## Calcineurin-binding protein cabin-1 (CABIN1), Homo sapiens [Q9Y6J0]

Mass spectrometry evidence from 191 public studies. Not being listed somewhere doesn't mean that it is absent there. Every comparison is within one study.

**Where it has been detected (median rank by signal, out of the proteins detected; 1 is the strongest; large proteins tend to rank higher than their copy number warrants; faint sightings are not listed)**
• K029A cells [rank 1300 of 6600 (1 study)]
• NCI-H929 cells [rank 1700 of 8500 (1 study)]
• OCI-Ly1 cells [rank 1800 of 7900 (1 study)]
• RC-K8 cells [rank 1900 of 7800 (1 study)]
• JJN-3 cells [rank 2100 of 8400 (1 study)]
• NALM-6 cells [rank 2100 of 8100 (1 study)]
• D283 Med cells [rank 2300 of 9600 (1 study)]
• TEX cells [rank 2000 of 6800 (1 study)]
• MDA-MB-468 cells [rank 3100 of 11000 (1 study)]
• H460 cells [rank 2500 of 6500 (1 study)]
• iPSC-derived neural cells [rank 2900 of 8300 (1 study)]
• MD55A3 cells [rank 2800 of 7700 (1 study)]
• KBM-7 cells [rank 2800 of 7500 (1 study)]
• HEK293 Flp-In cells [rank 3000 of 8400 (1 study)]
• embryonic stem cells [rank 3200 of 9000 (3 studies, 3000 to 5700)]
• HL-60 cells [rank 2700 of 5600 (2 studies, 2300 to 3100)]
• SK-MEL-28 cells [rank 3800 of 11000 (1 study)]
• Huh7 cells (Homo sapiens with MERS coronavirus) [rank 3200 of 6900 (1 study)]
• cancer cell lines [rank 3400 of 7300 (1 study)]
• LS180 cells [rank 4200 of 11000 (1 study)]
• RKO cells [rank 3400 of 7000 (3 studies, 3200 to 4600)]
• Huh7 cells [rank 3800 of 8700 (4 studies, 3200 to 5400)]
• T-ALL cells [rank 3500 of 7500 (1 study)]
• HCT116 cells [rank 4100 of 9900 (2 studies, 2900 to 5300)]
• iPSC-derived neuronal cells [rank 3700 of 7600 (1 study)]
• BT-549 cells [rank 3600 of 7500 (1 study)]
• RCC4 cells [rank 3400 of 6300 (1 study)]
• CD34+ hematopoietic stem/progenitor cells [rank 3600 of 7000 (1 study)]
• THP-1 cells [rank 3000 of 4800 (3 studies, 2600 to 4400)]
• sperm [rank 3000 of 5000 (1 study)]
• peripheral blood leukocytes [rank 2700 of 4100 (1 study)]
• K562 cells [rank 3700 of 7200 (14 studies, middle half 3100 to 4500)]
• Flp-In T-REx 293 cells [rank 4100 of 8300 (1 study)]
• SH-SY5Y cells [rank 4300 of 9000 (6 studies, 2300 to 5300)]
• memory T cells [rank 3400 of 5500 (1 study)]
• 22Rv1 cells [rank 3900 of 7300 (1 study)]
• Jurkat cells [rank 4000 of 7600 (6 studies, 1200 to 5000)]
• OCI-AML3 cells [rank 3000 of 4300 (1 study)]
• Huh7 cells (Homo sapiens with Severe acute respiratory syndrome coronavirus 2) [rank 4000 of 7600 (1 study)]
• lung tumor [rank 3800 of 6800 (2 studies, 3700 to 3900)]
• N/TERT-1 keratinocytes [rank 3800 of 6900 (1 study)]
• MRC-5 cells [rank 3600 of 5900 (1 study)]
• HFFF-TERT fibroblasts (Homo sapiens with human cytomegalovirus) [rank 4000 of 7300 (1 study)]
• GP2d cells [rank 3700 of 6200 (1 study)]
• U2OS cells [rank 4100 of 7600 (5 studies, 2400 to 6700)]
• mesenchymal stem cells [rank 3900 of 6900 (2 studies, 3100 to 4600)]
• SNU-C5 cells (Homo sapiens with Escherichia coli) [rank 4400 of 9100 (1 study)]
• OVCAR-8 cells [rank 3800 of 6600 (1 study)]
• U937 cells [rank 3900 of 6800 (2 studies, 3700 to 4100)]
• ERα-CALUX cells [rank 3200 of 4700 (1 study)]
• MRC-5 cells (Homo sapiens with Simian adenovirus Y25 with Severe acute respiratory syndrome coronavirus 2) [rank 3600 of 5900 (1 study)]
• 1321N1 cells [rank 4900 of 11000 (1 study)]
• renal proximal tubular epithelial cells (Homo sapiens with BK polyomavirus) [rank 4100 of 7500 (1 study)]
• SNU-C5 cells [rank 4200 of 8000 (1 study)]
• HEK293T cells (Homo sapiens with Severe acute respiratory syndrome coronavirus 2) [rank 3500 of 5200 (1 study)]
• HFFF-TERT fibroblasts (Homo sapiens with Human betaherpesvirus 5) [rank 4000 of 7000 (2 studies)]
• induced pluripotent stem cells [rank 4200 of 7800 (7 studies, 3700 to 6100)]
• THP-1 macrophages [rank 4000 of 7100 (1 study)]
• HEK293T cells [rank 4200 of 7600 (13 studies, middle half 3200 to 4800)]
• embryoid bodies [rank 4100 of 7200 (1 study)]
• BT-20 cells [rank 4300 of 8100 (1 study)]
• renal proximal tubular epithelial cells [rank 4200 of 7500 (1 study)]
• Huh7 cells (Homo sapiens with SARS coronavirus) [rank 3900 of 6500 (1 study)]
• Caco-2 cells [rank 3800 of 6000 (2 studies, 3500 to 4100)]
• SW480 cells [rank 4100 of 7200 (2 studies, 3300 to 5000)]
• U1 cells (Homo sapiens with Human immunodeficiency virus 1) [rank 3900 of 6400 (1 study)]
• THP-1 macrophages (Homo sapiens with Vaccinia virus) [rank 4200 of 7200 (1 study)]
• foreskin fibroblasts [rank 4200 of 7200 (1 study)]
• urothelial cells (Homo sapiens with BK polyomavirus) [rank 4300 of 7500 (1 study)]
• 293T cells [rank 4300 of 7600 (1 study)]
• proximal tubular epithelial cells [rank 4000 of 6400 (1 study)]
• hESC-derived organoids [rank 4300 of 7200 (1 study)]
• 293T cells (Homo sapiens with Severe acute respiratory syndrome coronavirus 2) [rank 4400 of 7600 (1 study)]
• HFFF2 cells [rank 4200 of 6700 (1 study)]
• urothelial cells [rank 4400 of 7500 (1 study)]
• HEK293 cells [rank 4800 of 8900 (7 studies, 3600 to 6100)]
• HEL cells [rank 3800 of 5500 (1 study)]
• A549 cells [rank 4100 of 6300 (1 study)]
• HFFF2 cells (Homo sapiens with Human betaherpesvirus 5) [rank 4300 of 6800 (1 study)]
• induced neurons [rank 4600 of 7800 (2 studies, 3700 to 5500)]
• MOLT-4 cells [rank 3900 of 5600 (2 studies, 3500 to 4300)]
• blastocyst [rank 4000 of 5800 (1 study)]
• CD4+ T cells [rank 4600 of 7700 (1 study)]
• MCF7 cells [rank 4800 of 8300 (5 studies, 1400 to 5400)]
• TIG-3 cells [rank 4300 of 6700 (1 study)]
• MEL202 R625G-DEG cells [rank 4700 of 7900 (1 study)]
• iPSC-derived cardiomyocytes [rank 5600 of 11000 (1 study)]
• VCaP cells [rank 4500 of 7100 (1 study)]
• MAST109 cells [rank 5000 of 8700 (1 study)]
• HT-1080 cells [rank 5000 of 8500 (2 studies, 4800 to 5200)]
• Mast97 cells [rank 5000 of 8700 (1 study)]
• HAP1 cells [rank 4700 of 7600 (5 studies, 4300 to 5300)]
• Ishikawa cells [rank 4500 of 6800 (1 study)]
• COR-L24 cells [rank 5100 of 8500 (1 study)]
• SW620 cells [rank 4900 of 7900 (1 study)]
• MIA PaCa-2 cells [rank 4900 of 7800 (2 studies, 4000 to 5900)]
• SU.86.86 cells [rank 5000 of 7900 (1 study)]
• cerebral organoids [rank 5000 of 7800 (1 study)]
• fibroblasts [rank 4700 of 6800 (1 study)]
• ARPE-19 cells [rank 5200 of 8300 (1 study)]
• Calu-3 cells [rank 4900 of 7400 (1 study)]
• A375 cells [rank 5400 of 9000 (1 study)]
• LNCaP cells [rank 5000 of 7600 (2 studies, 4300 to 5600)]
• HT-29 cells [rank 5500 of 9100 (3 studies, 2600 to 6000)]
• Merkel cell carcinoma xenograft tumor (Homo sapiens with Mus musculus) [rank 5900 of 11000 (1 study)]
• hTERT RPE-1 cells [rank 4900 of 7100 (1 study)]
• IMR-90 cells [rank 5000 of 7500 (1 study)]
• Calu-3 cells (Homo sapiens with Severe acute respiratory syndrome coronavirus 2) [rank 5000 of 7400 (1 study)]
• 1BR3-hTERT cells [rank 5000 of 7400 (1 study)]
• prostate cancer cells [rank 5800 of 9600 (1 study)]
• HepG2 cells [rank 5400 of 8200 (6 studies, 3300 to 5800)]
• KYSE-270 cells [rank 5500 of 8300 (1 study)]
• Flp-In 293 cells [rank 5300 of 7700 (1 study)]
• OPM-2 cells [rank 5500 of 8100 (1 study)]
• valve interstitial cells [rank 5300 of 7600 (1 study)]
• LP-1 cells [rank 5500 of 8100 (1 study)]
• SEM cells [rank 5500 of 8100 (1 study)]
• KCNR cells [rank 5700 of 8700 (1 study)]
• SK-MEL-2 cells [rank 5500 of 8000 (1 study)]
• lymphoma cell lines [rank 5900 of 9100 (1 study)]
• HaCaT cells [rank 5700 of 8400 (1 study)]
• kidney tubular epithelial cells [rank 6000 of 9200 (1 study)]
• lentoid bodies [rank 6100 of 8700 (1 study)]
• MDA-MB-231 cells [rank 6400 of 9500 (2 studies, 6000 to 6700)]
• NCI-H660 cells [rank 6500 of 9500 (1 study)]

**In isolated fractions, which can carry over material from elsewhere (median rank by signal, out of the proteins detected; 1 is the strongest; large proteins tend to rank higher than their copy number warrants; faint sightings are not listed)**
• Huh7 cells, nucleus [rank 560 of 4200 (1 study)]
• HEK293 cells, chromatin [rank 1200 of 4500 (1 study)]

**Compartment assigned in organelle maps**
• nucleus [NCI-H2009 cells, NCI-H727 cells, HEK293 cells, iNeurons]
• nucleus, including speckles [HCC827 cells, MCF7 cells, U251 cells]

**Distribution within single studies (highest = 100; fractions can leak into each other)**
• Jurkat cells 100, HEK293T cells 63, CAL-33 cells 33, SK-N-AS cells 29
• fractions of neural stem cells: nucleus 100, whole 22, cytosol 13

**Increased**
• heat shock vs control, in crude chromatin fraction of human HEK293 cells: 2.5x (n=3)
• chronic heat stress 39 °C for 1 day vs 37 °C, wild type, in human HEK293T cells: 1.7x (n=3)
• iPSC 201B7 vs parental dermal fibroblasts, in human induced pluripotent stem cells 201B7 vs human dermal fibroblasts HDF1388 in culture: 3x (n=3)
• day 5 vs day 0 of doxycycline-induced NGN3 differentiation, in human NGN3-inducible iPSC-derived neurons (NGN3m line) differentiated in culture: 1.6x (n=3)
• 10 µM TBBPS vs DMSO (8 days), in in vitro differentiated human SGBS adipocytes: 3x (n=4)
• 10 µM TCBPS vs DMSO (8 days), in in vitro differentiated human SGBS adipocytes: 2.5x (n=4)

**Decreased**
• EBV infection (2 days) vs uninfected, in primary B cells isolated from human peripheral blood and cultured: 1.4x (n=3)
• EBV infection (4 days) vs uninfected, in primary B cells isolated from human peripheral blood and cultured: 1.8x (n=3)
• EBV infection (7 days) vs uninfected, in primary B cells isolated from human peripheral blood and cultured: 1.8x (n=3)
• EBV infection (14 days) vs uninfected, in primary B cells isolated from human peripheral blood and cultured: 1.9x (n=3)
• EBV infection (28 days) vs uninfected, in primary B cells isolated from human peripheral blood and cultured: 2x (n=3)
• cortical organoids (IDMA medium) vs undifferentiated iPSCs, in 10-week cortical organoids differentiated from human induced pluripotent stem cells vs human induced pluripotent stem cells (UCLiOO017-A-1 line): quantified only in iPSC (n=3)
• covalent PIN1 inhibitor CL41 vs DMSO, in cultured human cells: 1.3x (n=2)
• covalent PIN1 inhibitor CL71 vs DMSO, in cultured human cells: 1.3x (n=2)
• DAP5 shRNA knockdown vs non-targeting shRNA, in human H9 embryonic stem cells grown on Matrigel after passage on mouse feeder fibroblasts: 1.8x (n=4)
• CB039 (24 h) vs DMSO, in human HCT-116 colon cancer cells: 1.7x (n=4)
• replicative senescent vs proliferative, both ATP-supplemented, in NP-40-soluble fraction of human IMR90 lung fibroblasts: 1.5x (n=4)
• Inflachromene (5 days) vs untreated, in proliferative early-passage human IMR90 lung fibroblasts: 1.7x (n=3)
• induced hepatocytes vs iPSCs, both control, in induced hepatocytes differentiated from human iPSCs in culture vs human induced pluripotent stem cells: quantified only in iPSC control (n=5)
• day 4 vs day 0 of neuronal differentiation, in H9 human embryonic stem cells differentiating into induced neurons by NGN2 induction: 1.4x (n=2)
• day 6 vs day 0 of neuronal differentiation, in H9 human embryonic stem cells differentiating into induced neurons by NGN2 induction: 1.4x (n=2)
• day 8 vs day 0 of neuronal differentiation, in H9 human embryonic stem cells differentiating into induced neurons by NGN2 induction: 1.4x (n=2)
• day 10 vs day 0 of neuronal differentiation, in H9 human embryonic stem cells differentiating into induced neurons by NGN2 induction: 1.5x (n=2)
• day 12 vs day 0 of neuronal differentiation, in H9 human embryonic stem cells differentiating into induced neurons by NGN2 induction: 1.4x (n=2)
• day 7 of neuronal induction vs undifferentiated iPSCs, in human iPSC-derived cells carrying doxycycline-inducible NGN2, cultured feeder-free: 1.7x (n=3)
• day 14 of neuronal induction vs undifferentiated iPSCs, in human iPSC-derived cells carrying doxycycline-inducible NGN2, cultured feeder-free: 1.6x (n=3)
• iPSC-derived endothelial cells (day 21) vs undifferentiated iPSCs, in human iPSC-derived endothelial cells vs human induced pluripotent stem cells: 3.7x (n=3)
• day 17 of differentiation vs day 0, in human induced pluripotent stem cells differentiated into keratinocytes in culture: 2x (n=5)
• day 14 of neuronal differentiation vs undifferentiated iPSCs, in human KOLF2.1J iPSCs differentiated into neurons in culture: 2x (n=5)
• day 21 of neuronal differentiation vs undifferentiated iPSCs, in human KOLF2.1J iPSCs differentiated into neurons in culture: 3.1x (n=5)
• chronic BRAF-inhibitor resistant vs parental, both DMSO-treated, in human K029A melanoma cells: 1.3x (n=3)
• heat shock (0 h recovery) vs mock shock, in NP-40-soluble proteins of human K562 cells: 1.5x (n=3)
• heat shock (1 h recovery) vs mock shock, in NP-40-soluble proteins of human K562 cells: 1.4x (n=3)
• RMC-7977 (24 h) vs DMSO, in human PANC-1 pancreatic cancer cells: 1.5x (n=3)
• day 59 duct-like organoids vs day 13 pancreatic progenitors, in pancreatic cells differentiated in vitro from human embryonic stem cell line HUES8: 1.5x (n=3)
• day 8 vs day 0 of neuronal induction, 2D culture, in human ReNcell neural stem cells differentiated into neurons: 1.4x (n=2)
• day 18 vs day 0 of neuronal induction, 2D culture, in human ReNcell neural stem cells differentiated into neurons: 1.4x (n=2)

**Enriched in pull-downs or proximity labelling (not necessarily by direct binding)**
• anti-SND1 pull-down vs IgG, SARS-CoV-2 infected cells, in co-immunoprecipitations from human A549-ACE2 cells: 2.5x (n=2)
• BirA*-GR pull-down vs BirA* alone, both with dexamethasone, in BioID streptavidin pull-downs of BirA*-GR from human Flp-In T-REx 293 cells vs streptavidin pull-downs of BirA* control from human Flp-In T-REx 293 cells: quantified only in GR Dex (n=2)
• EGFP-MAST1 truncation mast116 pull-down vs EGFP alone, in GFP-Trap pull-downs from human HEK293 cells overexpressing EGFP-tagged constructs: quantified only in MAST1 trunc 116 (n=3)
• EGFP-MAST1 truncation mast168 pull-down vs EGFP alone, in GFP-Trap pull-downs from human HEK293 cells overexpressing EGFP-tagged constructs: quantified only in MAST1 trunc 168 (n=3)
• wild-type eGFP-FUS co-IP vs FLAG-eGFP control co-IP, in anti-GFP co-IPs from human HEK293T cells expressing eGFP-tagged proteins: quantified only in WT FUS (n=3)
• IRF9-TurboID vs TurboID-GFP, both with IFN-α2 for 20 min, in streptavidin pull-downs of biotinylated proteins from human MRC-5/hTERT lung fibroblasts expressing TurboID fusions: quantified only in IRF9 20 min (n=3)
• TurboID-TRIM52 pull-down vs TurboID-EGFP pull-down, both untreated, in streptavidin pull-downs of biotinylated proteins from human RKO cells expressing TurboID-TRIM52 vs streptavidin pull-downs of biotinylated proteins from human RKO cells expressing TurboID-EGFP: 8.2x (n=3)
• TurboID-TRIM52 pull-down vs TurboID-EGFP pull-down, both with epoxomicin, in streptavidin pull-downs of biotinylated proteins from human RKO cells expressing TurboID-TRIM52 vs streptavidin pull-downs of biotinylated proteins from human RKO cells expressing TurboID-EGFP: 8.6x (n=3)
• TurboID-PML 3MAS mutant vs TurboID alone, in streptavidin pull-downs from human U2OS cell lines stably expressing TurboID constructs: quantified only in PML 3MAS (n=3)
• TurboID-Δ133p53β pull-down vs TurboID alone, in streptavidin pull-downs from human U2OS Flp-In T-REx cells expressing TurboID fusions, induced with tetracycline for 24 h: 2.5x (n=3)

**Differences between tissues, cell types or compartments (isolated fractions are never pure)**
• nuclear fraction vs cytoplasmic fraction, in Homo sapiens HEK293F cells: quantified only in nucleus input (n=4)
• nucleus vs whole cell input, in human neural stem cells: 4.4x higher (n=4)
• nucleus vs cytosol, in human neural stem cells: 8x higher (n=4)
• RKO cells vs iPSCs, in Homo sapiens: 1.3x lower (n=3)

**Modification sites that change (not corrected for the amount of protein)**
• S11 and/or T12 phosphorylation (Q9Y6J0): cisplatin for 24 h vs untreated, V5 control cells, in human OVCAR5 ovarian cancer cells: quantified only in V5 cisplatin 24h (n=4)
• S1439 phosphorylation (Q9Y6J0): 10% serum (10 min) vs untreated, in human HaCaT cells: 5.2x higher (n=4)
• S1439 phosphorylation (Q9Y6J0): vvDD-IL2 vaccinia virus infection vs mock, in human PANC-1 pancreatic carcinoma cells: 1.9x higher (n=4)
• S1442 phosphorylation (Q9Y6J0): cisplatin for 24 h vs untreated, V5-CT45 cells, in human OVCAR5 ovarian cancer cells: 1.9x higher (n=4)
• S1442 phosphorylation (Q9Y6J0): 1Ins analog (10 nM, 15 min) vs unstimulated, in human SH-SY5Y neuroblastoma cells, serum-starved for 4 h: quantified only in 1Ins analog (n=6)
• S1740 phosphorylation (Q9Y6J0): Salmonella infection for 2 h vs 30 min, in human HCT116 cells: 1.6x higher (n=3)
• S1740 phosphorylation (Q9Y6J0): vvDD-IL2 vaccinia virus infection vs mock, in human PANC-1 pancreatic carcinoma cells: 3.6x higher (n=4)
• S1803 phosphorylation (Q9Y6J0): 10% serum (10 min) vs untreated, in human ML-1 cells: 6x higher (n=4)
• S1841 phosphorylation (Q9Y6J0): vvDD-IL2 vaccinia virus infection vs mock, in human PANC-1 pancreatic carcinoma cells: 1.8x higher (n=4)
• S2067 phosphorylation (Q9Y6J0): vvDD-IL2 vaccinia virus infection vs mock, in human PANC-1 pancreatic carcinoma cells: 1.3x higher (n=4)
• S2159 phosphorylation (Q9Y6J0): 10% serum (10 min) vs untreated, in human cardiac myocytes (HCM) in culture: 9.8x higher (n=4)
• S2159 phosphorylation (Q9Y6J0): 10% serum (10 min) vs untreated, in human DLD-1 cells: 7.1x higher (n=4)
• S2159 phosphorylation (Q9Y6J0): 10% serum (10 min) vs untreated, in human HaCaT cells: 19x higher (n=4)
• S66 phosphorylation (Q9Y6J0): DYRK1A(WT)-SFB overexpression vs parental, in human RPE-1 retinal pigment epithelial cells: 2x lower (n=4)
• S66 phosphorylation (Q9Y6J0): kinase-dead DYRK1A(K188R)-SFB vs wild-type DYRK1A-SFB overexpression, in human RPE-1 retinal pigment epithelial cells: 1.8x higher (n=4)
• T12 phosphorylation (Q9Y6J0): copanlisib plus subasumstat (24 h) vs vehicle control (24 h), in human pancreatic ductal adenocarcinoma cells: 1.9x higher (n=3)
• T1926 phosphorylation (Q9Y6J0): MRTX1257 (24 h) vs DMSO, in human MIA PaCa-2 pancreatic cancer cells: 1.7x lower (n=4)
• T1927 phosphorylation (Q9Y6J0): bFGF (50 ng/ml, 5 min) vs PBS, both with DMSO pretreatment, in human D425 medulloblastoma cells: 1.8x higher (n=3)
• T1927 phosphorylation (Q9Y6J0): bFGF (50 ng/ml, 5 min) vs PBS, both with Prostetin pretreatment, in human D425 medulloblastoma cells: 2.3x higher (n=3)
• T1927 phosphorylation (Q9Y6J0): 10% serum (10 min) vs untreated, in human HaCaT cells: 31x higher (n=4)
• T1927 phosphorylation (Q9Y6J0): 10% serum (10 min) vs untreated, in human MIA PaCa-2 cells: 96x higher (n=4)
• T1927 phosphorylation (Q9Y6J0): 8 days vs 0 min of differentiation, in human pluripotent stem cells differentiating into cerebral organoids: 1.3x lower (n=4)
• T2151 phosphorylation (Q9Y6J0): monkeypox virus infection (24 h) vs mock, in human foreskin fibroblast HFF-1 cells: 1.5x higher (n=5)
• T2154 phosphorylation (Q9Y6J0): 30 min anti-IgM stimulation vs unstimulated, both with DMSO solvent, in human BL-2 Burkitt lymphoma cells: 1.4x lower (n=2)
• T2154 phosphorylation (Q9Y6J0): 10% serum (10 min) vs untreated, in human BT-474 cells: 6.1x higher (n=4)
• T2154 phosphorylation (Q9Y6J0): 10% serum (10 min) vs untreated, in human cardiac myocytes (HCM) in culture: 8x higher (n=4)
• T2154 phosphorylation (Q9Y6J0): 10% serum (10 min) vs untreated, in human DLD-1 cells: 3x higher (n=4)
• T2154 phosphorylation (Q9Y6J0): 10% serum (10 min) vs untreated, in human HaCaT cells: 14x higher (n=4)
• T2154 phosphorylation (Q9Y6J0): monkeypox virus infection (24 h) vs mock, in human foreskin fibroblast HFF-1 cells: 1.5x higher (n=5)
• T2156 phosphorylation (Q9Y6J0): 10% serum (10 min) vs untreated, in human HaCaT cells: 15x higher (n=4)